Title: Protein content of human engineered stable cell lines and BRAF-mutant melanoma cell lines, pooled across treatments (rows 1–283 of 3970)

This list pools whole-cell protein from cultured human cells: engineered stable lines built to switch on single arms of the unfolded protein response with doxycycline or trimethoprim, and BRAF-mutant melanoma lines given the BRAF inhibitor PLX4720 (a close analogue of vemurafenib), with DMSO as the vehicle control. The unfolded protein response has three arms, ATF6, IRE1/XBP1s and PERK, that help the endoplasmic reticulum cope with misfolded proteins. Because different cell lines and treatments are combined, the ranking describes a mixed population and not any single line or condition.

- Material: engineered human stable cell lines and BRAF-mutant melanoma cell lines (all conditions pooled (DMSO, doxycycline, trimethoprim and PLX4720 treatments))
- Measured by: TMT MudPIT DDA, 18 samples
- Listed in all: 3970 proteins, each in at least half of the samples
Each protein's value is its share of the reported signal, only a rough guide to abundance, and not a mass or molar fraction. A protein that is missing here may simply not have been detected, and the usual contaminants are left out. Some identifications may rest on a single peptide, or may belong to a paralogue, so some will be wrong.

rank,gene,share (ppm)
1,HSPA1B,16000
2,HSP90AB1,10000
3,HSPA8,8800
4,ENO1,8400
5,EEF2,7600
6,HSPD1,7500
7,NCL,6400
8,HSPA5,6300
9,TUBB4B,5900
10,HSPA9,5400
11,MYH9,5000
12,C1QBP,4700
13,FASN,4700
14,TUBA1C,4600
15,HSP90B1,4400
16,GAPDH,4400
17,HNRNPM,4200
18,PPIA,4000
19,STIP1,4000
20,PKM,3800
21,PDIA4,3600
22,HSP90AA1,3500
23,VIM,3500
24,PGK1,3400
25,HSPA4,3400
26,CKB,3300
27,P4HB,3300
28,VCP,3000
29,NPM1,2900
30,ATP5F1B,2900
31,HNRNPU,2800
32,PTMA,2800
33,CCT2,2800
34,UBA1,2800
35,TAGLN2,2700
36,PARP1,2700
37,RPS3A,2700
38,XRCC6,2600
39,H1-3,2600
40,PDIA3,2500
41,ATP5F1A,2500
42,KHSRP,2500
43,FLNA,2500
44,EIF4A1,2400
45,ALDOA,2400
46,YWHAE,2400
47,TLN1,2400
48,PRKDC,2400
49,EIF5A,2400
50,CCT6A,2300
51,HYOU1,2300
52,RPLP2,2300
53,SPTAN1,2300
54,CCT8,2300
55,MTHFD1,2200
56,GPI,2200
57,RPL4,2200
58,FKBP4,2200
59,PA2G4,2200
60,SND1,2200
61,NASP,2200
62,DYNC1H1,2200
63,TRIM28,2100
64,CANX,2100
65,EIF3A,2100
66,LMNB1,2100
67,DDX17,2100
68,CLTC,2100
69,MYH10,2000
70,NUMA1,2000
71,AARS1,1900
72,PRKCSH,1900
73,RANBP2,1900
74,ACLY,1900
75,PDIA6,1900
76,EEF1B2,1900
77,FLNB,1900
78,SSB,1900
79,PRDX1,1900
80,LDHB,1800
81,SMC1A,1800
82,LDHA,1800
83,CFL1,1800
84,XRCC5,1700
85,EZR,1700
86,RRBP1,1700
87,PABPC1,1700
88,ATIC,1700
89,TPR,1700
90,LRPPRC,1700
91,DDX46,1700
92,AHNAK,1700
93,NUDC,1700
94,HNRNPK,1700
95,TCP1,1700
96,EEF1G,1700
97,CCT3,1600
98,MATR3,1600
99,KRT8,1600
100,MAP4,1600
101,HDLBP,1600
102,SPTBN1,1600
103,HNRNPH1,1600
104,HDGF,1600
105,CALR,1600
106,RPS3,1600
107,RPL12,1500
108,CCT4,1500
109,RANBP1,1500
110,PLS3,1500
111,FUBP1,1500
112,DNAJC7,1500
113,KIF5B,1500
114,ANXA1,1500
115,SMC3,1500
116,DSP,1500
117,TUFM,1500
118,YWHAQ,1500
119,TBCA,1500
120,TKT,1500
121,KTN1,1500
122,EPRS1,1500
123,CCT5,1400
124,SRRM2,1400
125,RPL5,1400
126,DDX1,1400
127,MDH2,1400
128,HNRNPF,1400
129,SET,1400
130,KPNA2,1400
131,CCT7,1400
132,ATP1A1,1400
133,CAPRIN1,1400
134,AK2,1300
135,GCN1,1300
136,MCM6,1300
137,CKAP4,1300
138,CSDE1,1300
139,PHB2,1300
140,TCOF1,1300
141,SFPQ,1300
142,GDI2,1300
143,PPA1,1300
144,EIF4G1,1300
145,TARS1,1300
146,SHMT2,1300
147,NME2,1300
148,ANXA5,1300
149,CAND1,1300
150,RPS27A,1200
151,RPS18,1200
152,DDX3X,1200
153,EIF3C,1200
154,RPSA,1200
155,ADAR,1200
156,RACK1,1200
157,TFAM,1200
158,ACTN4,1200
159,FUS,1200
160,RPS9,1200
161,HARS1,1200
162,TPT1,1200
163,DHX9,1200
164,RANGAP1,1200
165,DDX5,1200
166,PGAM1,1200
167,IARS1,1200
168,GANAB,1200
169,VCL,1200
170,RPL6,1200
171,GMPS,1200
172,GOT2,1100
173,STMN1,1100
174,PHB1,1100
175,RPS5,1100
176,KPNB1,1100
177,DDX21,1100
178,RPS4X,1100
179,RPS8,1100
180,CSE1L,1100
181,RPL24,1100
182,RPL34,1100
183,HNRNPA1,1100
184,PDCD5,1100
185,TPI1,1100
186,TOMM70,1100
187,ILF3,1100
188,AHSA1,1100
189,MARCKS,1100
190,PFAS,1100
191,SLC25A6,1100
192,LMNA,1000
193,NACA,1000
194,ANXA2,1000
195,SOD1,1000
196,PPP2R1A,1000
197,EPB41L2,1000
198,SYNCRIP,1000
199,TALDO1,1000
200,IMMT,1000
201,SUMO2,1000
202,VDAC1,1000
203,PEBP1,1000
204,USP14,1000
205,LARS1,1000
206,PPIB,1000
207,PSMC1,1000
208,NONO,1000
209,RPL3,1000
210,RPL35,1000
211,RPS13,1000
212,UBA2,990
213,TXNDC5,990
214,EIF4H,990
215,PCBP1,990
216,RPS2,980
217,NOLC1,980
218,PSMC2,980
219,RUVBL2,980
220,RTCB,970
221,PSMC3,960
222,PCNA,960
223,MYBBP1A,950
224,ATXN2L,950
225,AHCY,940
226,MCM7,940
227,PRDX6,940
228,ECHS1,930
229,CLIC1,920
230,GSTO1,920
231,FUBP3,920
232,HSPE1,920
233,SRRT,920
234,DCTN1,910
235,TRAP1,900
236,ANXA6,890
237,IRS4,890
238,TMPO,890
239,ETFB,880
240,GTF2I,880
241,OAT,880
242,NAP1L4,870
243,SMC4,870
244,MDH1,870
245,MKI67,860
246,PSMA7,860
247,BSG,860
248,RUVBL1,860
249,RAN,860
250,RPLP0,850
251,MAP1B,850
252,CKAP5,840
253,LRRC59,840
254,CTTN,840
255,RPL10A,840
256,PDCD6IP,840
257,MCM2,830
258,PRRC2C,830
259,SRSF1,830
260,MCM3,830
261,SF3B2,820
262,VDAC2,820
263,STUB1,820
264,FEN1,820
265,H1-10,810
266,CA2,810
267,ATP5PD,800
268,PHGDH,800
269,PSMA6,800
270,BASP1,800
271,NAP1L1,800
272,CAD,790
273,PSMC5,790
274,IQGAP1,790
275,SKP1,790
276,SERBP1,780
277,FKBP3,780
278,EIF4B,780
279,EFTUD2,780
280,YARS1,780
281,HSPA4L,770
282,GART,770
283,LMNB2,770

Cytosolic chaperones rank highest, with HSP70 family members (HSPA1B, HSPA8) and HSP90 near the top, alongside glycolytic enzymes such as alpha-enolase, GAPDH and pyruvate kinase and the translation factor EEF2. Endoplasmic reticulum chaperones and folding enzymes that the unfolded protein response induces, including BiP (HSPA5), endoplasmin, PDIA4, PDIA3 and protein disulfide-isomerase, are also among the most abundant proteins. Vimentin is prominent, as expected for melanoma cells of neural-crest origin.